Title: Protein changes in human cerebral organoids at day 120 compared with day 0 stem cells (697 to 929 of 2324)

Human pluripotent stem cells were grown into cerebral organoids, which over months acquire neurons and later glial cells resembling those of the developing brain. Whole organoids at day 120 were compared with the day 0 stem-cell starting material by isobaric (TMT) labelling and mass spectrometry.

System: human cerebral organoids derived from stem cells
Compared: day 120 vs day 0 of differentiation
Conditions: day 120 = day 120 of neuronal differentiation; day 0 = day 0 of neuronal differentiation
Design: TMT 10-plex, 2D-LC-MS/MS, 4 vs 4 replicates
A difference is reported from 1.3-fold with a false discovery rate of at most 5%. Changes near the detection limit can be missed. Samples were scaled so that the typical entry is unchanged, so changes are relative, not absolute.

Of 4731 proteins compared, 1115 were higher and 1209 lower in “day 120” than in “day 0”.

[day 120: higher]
Gene	Protein id	Protein name	Fold	Same direction in
GSK3B	P49841	Glycogen synthase kinase-3 beta	2.1x	4/4
PRKCA	P17252	Protein kinase C alpha type	2.1x	4/4
EHD1	Q9H4M9	EH domain-containing protein 1	2.1x	4/4
ACTR1A	P61163	Alpha-centractin	2.1x	4/4
KLHL22	Q53GT1	Kelch-like protein 22	2x	4/4
CPEB4	Q17RY0	Cytoplasmic polyadenylation element-binding protein 4	2x	2/2
ICAM5	Q9UMF0	Intercellular adhesion molecule 5	2x	2/2
WNT7B	P56706	Protein Wnt-7b	2x	3/3
CADPS	Q9ULU8	Calcium-dependent secretion activator 1	2x	4/4
LZIC	Q8WZA0	Protein LZIC	2x	4/4
NFIA	Q12857	Nuclear factor 1 A-type	2x	2/2
CACNA2D1	P54289	Voltage-dependent calcium channel subunit alpha-2/delta-1	2x	4/4
CAMK1D	Q8IU85	Calcium/calmodulin-dependent protein kinase type 1D	2x	4/4
YWHAB	P31946	14-3-3 protein beta/alpha	2x	4/4
DCTN5	Q9BTE1	Dynactin subunit 5	2x	4/4
NFASC	O94856	Neurofascin	2x	4/4
KIF3B/KIF3C	O15066	Kinesin-like protein KIF3B	2x	3/3
BMP1	P13497	Bone morphogenetic protein 1	2x	4/4
CEND1	Q8N111	Cell cycle exit and neuronal differentiation protein 1	2x	2/2
CALB2	P22676	Calretinin	2x	4/4
TUBB4B	P68371	Tubulin beta-4B chain	2x	4/4
SIRT2	Q8IXJ6	NAD-dependent protein deacetylase sirtuin-2	2x	3/3
GDAP1	Q8TB36	Ganglioside-induced differentiation-associated protein 1	2x	4/4
WNK2	Q9Y3S1	Serine/threonine-protein kinase WNK2	2x	4/4
IRF2BP2	Q7Z5L9	Interferon regulatory factor 2-binding protein 2	2x	3/3
UBE2V2	Q15819	Ubiquitin-conjugating enzyme E2 variant 2	2x	2/2
CBX8	Q9HC52	Chromobox protein homolog 8	2x	4/4
TAGLN3	Q9UI15	Transgelin-3	2x	4/4
FGFBP3	Q8TAT2	Fibroblast growth factor-binding protein 3	2x	4/4
ELAVL3	Q14576	ELAV-like protein 3	2x	4/4
NDRG2	Q9UN36	Protein NDRG2	2x	4/4
HGS	O14964	Hepatocyte growth factor-regulated tyrosine kinase substrate	2x	4/4
SARM1	Q6SZW1	NAD(+) hydrolase SARM1	2x	4/4
RO60	P10155	RNA-binding protein RO60	2x	4/4
RER1	O15258	Protein RER1	2x	4/4
PLXNC1	O60486	Plexin-C1	2x	4/4
MPC2	O95563	Mitochondrial pyruvate carrier 2	2x	4/4
RNH1	P13489	Ribonuclease inhibitor	2x	4/4
TMTC4	Q5T4D3	Protein O-mannosyl-transferase TMTC4	2x	4/4
KIAA0930	Q6ICG6	Uncharacterized protein KIAA0930	2x	2/2
SORD	Q00796	Sorbitol dehydrogenase	2x	4/4
MTMR1	Q13613	Phosphatidylinositol-3-phosphate phosphatase MTMR1	2x	4/4
HP1BP3	Q5SSJ5	Heterochromatin protein 1-binding protein 3	2x	4/4
FABP5	Q01469	Fatty acid-binding protein 5	2x	4/4
WIPI2	Q9Y4P8	WD repeat domain phosphoinositide-interacting protein 2	2x	4/4
TMTC2	Q8N394	Protein O-mannosyl-transferase TMTC2	2x	3/3
TBCB	Q99426	Tubulin-folding cofactor B	2x	4/4
SNX30	Q5VWJ9	Sorting nexin-30	2x	2/2
CYRIA	Q9H0Q0	CYFIP-related Rac1 interactor A	2x	4/4
ABI1	Q8IZP0	Abl interactor 1	2x	4/4
ARPC1A	Q92747	Actin-related protein 2/3 complex subunit 1A	2x	2/2
AGAP3	Q96P47	Arf-GAP with GTPase, ANK repeat and PH domain-containing protein 3	2x	2/2
NRBP1	Q9UHY1	Nuclear receptor-binding protein	2x	4/4
CASK	A0A2U3TZM4	Peripheral plasma membrane protein CASK	2x	4/4
MCRIP1	C9JLW8	Mapk-regulated corepressor-interacting protein 1	2x	2/2
ACTR2	P61160	Actin-related protein 2	2x	4/4
NRXN3	Q9Y4C0	Neurexin-3	2x	3/3
FRMD4A	Q9P2Q2	FERM domain-containing protein 4A	2x	2/2
AKT3	Q9Y243	RAC-gamma serine/threonine-protein kinase	2x	4/4
MIF	P14174	Macrophage migration inhibitory factor	2x	4/4
CRAT	P43155	Carnitine O-acetyltransferase	2x	4/4
MRAS	O14807	Ras-related protein M-Ras	2x	3/3
ACTR1B	P42025	Beta-centractin	2x	4/4
PRCP	P42785	Lysosomal Pro-X carboxypeptidase	2x	4/4
AKR1C1/AKR1C3	Q04828	Aldo-keto reductase family 1 member C1	2x	4/4
TOM1	O60784	Target of Myb1 membrane trafficking protein	2x	4/4
COPS5	Q92905	COP9 signalosome complex subunit 5	2x	4/4
SRGAP3	O43295	SLIT-ROBO Rho GTPase-activating protein 3	2x	4/4
KIF5C	O60282	Kinesin heavy chain isoform 5C	2x	4/4
KIAA0513	O60268	Uncharacterized protein KIAA0513	2x	3/3
DYNC1H1	Q14204	Cytoplasmic dynein 1 heavy chain 1	2x	4/4
GFOD2	Q3B7J2	Glucose-fructose oxidoreductase domain-containing protein 2	2x	4/4
UFM1	P61960	Ubiquitin-fold modifier 1	2x	4/4
ATP1A2	P50993	Sodium/potassium-transporting ATPase subunit alpha-2	2x	4/4
LANCL1	O43813	Glutathione S-transferase LANCL1	2x	4/4
ABI2	Q9NYB9	Abl interactor 2	2x	4/4
EPS15L1	Q9UBC2	Epidermal growth factor receptor substrate 15-like 1	1.9x	4/4
CNTFR	P26992	Ciliary neurotrophic factor receptor subunit alpha	1.9x	4/4
PIP4K2B	P78356	Phosphatidylinositol 5-phosphate 4-kinase type-2 beta	1.9x	4/4
ITFG1	Q8TB96	T-cell immunomodulatory protein	1.9x	4/4
CLIP2	Q9UDT6	CAP-Gly domain-containing linker protein 2	1.9x	4/4
PTPN11	Q06124	Tyrosine-protein phosphatase non-receptor type 11	1.9x	4/4
DNAJB2	P25686	DnaJ homolog subfamily B member 2	1.9x	4/4
PITPNC1	Q9UKF7	Cytoplasmic phosphatidylinositol transfer protein 1	1.9x	4/4
SHTN1	A0MZ66	Shootin-1	1.9x	4/4
SARS1	P49591	Serine--tRNA ligase, cytoplasmic	1.9x	4/4
TTC38	Q5R3I4	Tetratricopeptide repeat protein 38	1.9x	4/4
UXT	Q9UBK9	Protein UXT	1.9x	2/2
PURA	Q00577	Transcriptional activator protein Pur-alpha	1.9x	4/4
GALC	P54803	Galactocerebrosidase	1.9x	4/4
CFL1	P23528	Cofilin-1	1.9x	4/4
FSD1	Q9BTV5	Fibronectin type III and SPRY domain-containing protein 1	1.9x	4/4
TRIM67	Q6ZTA4	Tripartite motif-containing protein 67	1.9x	2/2
UBE2V1	Q13404	Ubiquitin-conjugating enzyme E2 variant 1	1.9x	4/4
SORCS2	Q96PQ0	VPS10 domain-containing receptor SorCS2	1.9x	4/4
PGM2	Q96G03	Phosphopentomutase	1.9x	2/2
TCEAL5/TCEAL3/TCEAL6	Q5H9L2	Transcription elongation factor A protein-like 5	1.9x	2/2
AGRN	O00468	Agrin	1.9x	4/4
MAN2C1	Q9NTJ4	Alpha-mannosidase 2C1	1.9x	3/3
PPP1R14B	Q96C90	Protein phosphatase 1 regulatory subunit 14B	1.9x	2/2
ACOX1	Q15067	Peroxisomal acyl-coenzyme A oxidase 1	1.9x	4/4
TAF2	Q6P1X5	Transcription initiation factor TFIID subunit 2	1.9x	3/3
GNAI1	P63096	Guanine nucleotide-binding protein G(i) subunit alpha-1	1.9x	4/4
NCAN	O14594	Neurocan core protein	1.9x	3/3
ADGRL1	O94910	Adhesion G protein-coupled receptor L1	1.9x	2/2
UBA1	P22314	Ubiquitin-like modifier-activating enzyme 1	1.9x	4/4
LNPK	Q9C0E8	Endoplasmic reticulum junction formation protein lunapark	1.9x	4/4
TMOD2	Q9NZR1	Tropomodulin-2	1.9x	4/4
NOVA1	P51513	RNA-binding protein Nova-1	1.9x	3/3
SGTB	Q96EQ0	Small glutamine-rich tetratricopeptide repeat-containing protein beta	1.9x	3/3
MEAK7	Q6P9B6	MTOR-associated protein MEAK7	1.9x	4/4
RTN3	O95197	Reticulon-3	1.9x	4/4
MAPK10	P53779	Mitogen-activated protein kinase 10	1.9x	3/3
MOCS2	O96007	Molybdopterin synthase catalytic subunit	1.9x	2/2
RPIA	P49247	Ribose-5-phosphate isomerase	1.9x	4/4
RANBP6	O60518	Ran-binding protein 6	1.9x	4/4
PACS1	Q6VY07	Phosphofurin acidic cluster sorting protein 1	1.9x	4/4

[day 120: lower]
Gene	Accession	Protein	Fold	Same direction in
EXOSC9	Q06265	Exosome complex component RRP45	2x	3/3
RPL37A	P61513	Large ribosomal subunit protein eL43	2x	4/4
TMEM209	Q96SK2	Transmembrane protein 209	2x	4/4
HNRNPC/HNRNPCL2	P07910	Heterogeneous nuclear ribonucleoproteins C1/C2	2x	4/4
MEAF6	Q9HAF1	Chromatin modification-related protein MEAF6	2x	3/3
MSH2	P43246	DNA mismatch repair protein Msh2	2x	4/4
AATF	Q9NY61	Protein AATF	2x	3/3
GTPBP4	Q9BZE4	GTP-binding protein 4	2x	4/4
DDX47	Q9H0S4	Probable ATP-dependent RNA helicase DDX47	2x	4/4
POLR3B	Q9NW08	DNA-directed RNA polymerase III subunit RPC2	2x	3/3
PEX1	O43933	Peroxisomal ATPase PEX1	2x	4/4
ITGA6	P23229	Integrin alpha-6	2x	4/4
CHCHD1	Q96BP2	Small ribosomal subunit protein mS37	2x	2/2
CTSC	P53634	Dipeptidyl peptidase 1	2x	4/4
MPHOSPH10	O00566	U3 small nucleolar ribonucleoprotein protein MPP10	2x	4/4
PCK2	Q16822	Phosphoenolpyruvate carboxykinase [GTP], mitochondrial	2x	4/4
MAD2L2	Q9UI95	Mitotic spindle assembly checkpoint protein MAD2B	2x	3/3
DDX56	Q9NY93	Probable ATP-dependent RNA helicase DDX56	2x	4/4
ZNF462	Q96JM2	Zinc finger protein 462	2x	4/4
MRPS11	P82912	Small ribosomal subunit protein uS11m	2x	4/4
MCCC2	Q9HCC0	Methylcrotonoyl-CoA carboxylase beta chain, mitochondrial	2x	4/4
LPP	Q93052	Lipoma-preferred partner	2x	4/4
RPL18	Q07020	Large ribosomal subunit protein eL18	2x	4/4
NDUFAB1	O14561	Acyl carrier protein, mitochondrial	2x	4/4
ACACA	Q13085	Acetyl-CoA carboxylase 1	2x	4/4
ERBB2	P04626	Receptor tyrosine-protein kinase erbB-2	2x	3/3
SPATS2L	Q9NUQ6	SPATS2-like protein	2x	2/2
NCAPD2	Q15021	Condensin complex subunit 1	2x	4/4
RBM19	Q9Y4C8	Probable RNA-binding protein 19	2x	4/4
FLVCR1	Q9Y5Y0	Choline/ethanolamine transporter FLVCR1	2x	3/3
ERCC2	P18074	General transcription and DNA repair factor IIH helicase subunit XPD	2x	3/3
EXOSC10	Q01780	Exosome complex component 10	2x	4/4
RNGTT	O60942	mRNA-capping enzyme	2x	3/3
MRPS31	Q92665	Small ribosomal subunit protein mS31	2x	4/4
RBM3	P98179	RNA-binding protein 3	2x	4/4
CERS2	Q96G23	Ceramide synthase 2	2x	2/2
RPL13	P26373	Large ribosomal subunit protein eL13	2x	4/4
C8orf33	Q9H7E9	UPF0488 protein C8orf33	2x	2/2
RPS6KA1	Q15418	Ribosomal protein S6 kinase alpha-1	2x	3/3
MRPL30	Q8TCC3	Large ribosomal subunit protein uL30m	2x	3/3
ADNP2	Q6IQ32	Activity-dependent neuroprotector homeobox protein 2	2x	2/2
YARS2	Q9Y2Z4	Tyrosine--tRNA ligase, mitochondrial	2x	4/4
MYH9	P35579	Myosin-9	2x	4/4
RPS28	P62857	Small ribosomal subunit protein eS28	2x	4/4
MRPS17	Q9Y2R5	Small ribosomal subunit protein uS17m	2x	4/4
MRPS7	Q9Y2R9	Small ribosomal subunit protein uS7m	2x	4/4
BCAT2	O15382	Branched-chain-amino-acid aminotransferase, mitochondrial	2x	4/4
NTF4	P34130	Neurotrophin-4	2x	4/4
MRPL32	Q9BYC8	Large ribosomal subunit protein bL32m	2x	3/3
NUP35	Q8NFH5	Nucleoporin NUP35	2x	4/4
MRPS5	P82675	Small ribosomal subunit protein uS5m	2x	4/4
TUBA4A	P68366	Tubulin alpha-4A chain	2x	2/2
SDF4	Q9BRK5	45 kDa calcium-binding protein	2x	4/4
AKAP1	Q92667	A-kinase anchor protein 1, mitochondrial	2x	4/4
RPL24	P83731	Large ribosomal subunit protein eL24	2x	4/4
RPL31	P62899	Large ribosomal subunit protein eL31	2x	3/3
TFB1M	Q8WVM0	Dimethyladenosine transferase 1, mitochondrial	2x	4/4
MRPL20	Q9BYC9	Large ribosomal subunit protein bL20m	2x	4/4
NUP98	P52948	Nuclear pore complex protein Nup98-Nup96	2x	4/4
PWP1	Q13610	Periodic tryptophan protein 1 homolog	1.9x	4/4
PNN	Q9H307	Pinin	1.9x	4/4
RPL3	P39023	Large ribosomal subunit protein uL3	1.9x	4/4
RPL4	P36578	Large ribosomal subunit protein uL4	1.9x	4/4
ITGB5	P18084	Integrin beta-5	1.9x	2/2
SLC25A13	Q9UJS0	Electrogenic aspartate/glutamate antiporter SLC25A13, mitochondrial	1.9x	4/4
MYCBP	Q99417	c-Myc-binding protein	1.9x	4/4
MRPS27	Q92552	Small ribosomal subunit protein mS27	1.9x	4/4
ECT2	Q9H8V3	Protein ECT2	1.9x	3/3
PNO1	Q9NRX1	RNA-binding protein PNO1	1.9x	4/4
NOP10	Q9NPE3	H/ACA ribonucleoprotein complex subunit 3	1.9x	3/3
MRPL38	Q96DV4	Large ribosomal subunit protein mL38	1.9x	4/4
ZNF121	P58317	Zinc finger protein 121	1.9x	2/2
TTI2	Q6NXR4	TELO2-interacting protein 2	1.9x	2/2
MYO1C	O00159	Unconventional myosin-Ic	1.9x	3/3
RPL19	P84098	Large ribosomal subunit protein eL19	1.9x	4/4
HNRNPM	P52272	Heterogeneous nuclear ribonucleoprotein M	1.9x	4/4
ANXA11	P50995	Annexin A11	1.9x	3/3
IGF2BP1	Q9NZI8	Insulin-like growth factor 2 mRNA-binding protein 1	1.9x	4/4
RPL6	Q02878	Large ribosomal subunit protein eL6	1.9x	4/4
PDIA6	Q15084	Protein disulfide-isomerase A6	1.9x	4/4
SMARCAD1	Q9H4L7	SWI/SNF-related matrix-associated actin-dependent regulator of chromatin subfamily A containing DEAD/H box 1	1.9x	3/3
UBAP2	Q5T6F2	Ubiquitin-associated protein 2	1.9x	2/2
RPL15	P61313	Large ribosomal subunit protein eL15	1.9x	4/4
SLC7A1	P30825	High affinity cationic amino acid transporter 1	1.9x	2/2
SLC5A6	Q9Y289	Sodium-dependent multivitamin transporter	1.9x	4/4
LRBA	P50851	Lipopolysaccharide-responsive and beige-like anchor protein	1.9x	3/3
TMTC3	Q6ZXV5	Protein O-mannosyl-transferase TMTC3	1.9x	4/4
RPS26/RPS26P11	P62854	Small ribosomal subunit protein eS26	1.9x	4/4
GPT2	Q8TD30	Alanine aminotransferase 2	1.9x	4/4
DNMT1	P26358	DNA (cytosine-5)-methyltransferase 1	1.9x	4/4
NDUFA6	P56556	NADH dehydrogenase [ubiquinone] 1 alpha subcomplex subunit 6	1.9x	2/2
ERP29	P30040	Endoplasmic reticulum resident protein 29	1.9x	4/4
PLS3	P13797	Plastin-3	1.9x	4/4
RPL5	P46777	Large ribosomal subunit protein uL18	1.9x	4/4
NUP93	Q8N1F7	Nuclear pore complex protein Nup93	1.9x	4/4
ORC3	Q9UBD5	Origin recognition complex subunit 3	1.9x	4/4
ITGB1	P05556	Integrin beta-1	1.9x	4/4
GXYLT1	Q4G148	Glucoside xylosyltransferase 1	1.9x	3/3
MRPL9	Q9BYD2	Large ribosomal subunit protein bL9m	1.9x	4/4
MRPL4	Q9BYD3	Large ribosomal subunit protein uL4m	1.9x	4/4
GATC	O43716	Glutamyl-tRNA(Gln) amidotransferase subunit C, mitochondrial	1.9x	4/4
MRPL43	Q8N983	Large ribosomal subunit protein mL43	1.9x	4/4
RPL23	P62829	Large ribosomal subunit protein uL14	1.9x	4/4
PDIA3	P30101	Protein disulfide-isomerase A3	1.9x	4/4
UBE2G1	P62253	Ubiquitin-conjugating enzyme E2 G1	1.9x	4/4
ACSL4	O60488	Long-chain-fatty-acid--CoA ligase 4	1.9x	4/4
SPTLC1	O15269	Serine palmitoyltransferase 1	1.9x	4/4
NOL7	Q9UMY1	U3 small nucleolar RNA-associated protein NOL7	1.9x	4/4
MRPL1	Q9BYD6	Large ribosomal subunit protein uL1m	1.9x	4/4
COQ8B	Q96D53	Atypical kinase COQ8B, mitochondrial	1.9x	2/2
IDE	P14735	Insulin-degrading enzyme	1.9x	4/4
POLR2L	P62875	DNA-directed RNA polymerases I, II, and III subunit RPABC5	1.9x	4/4
NUP43	Q8NFH3	Nucleoporin Nup43	1.9x	4/4
NDUFA12	Q9UI09	NADH dehydrogenase [ubiquinone] 1 alpha subcomplex subunit 12	1.9x	4/4
NUP62	P37198	Nuclear pore glycoprotein p62	1.9x	4/4
GADD45GIP1	Q8TAE8	Large ribosomal subunit protein mL64	1.9x	4/4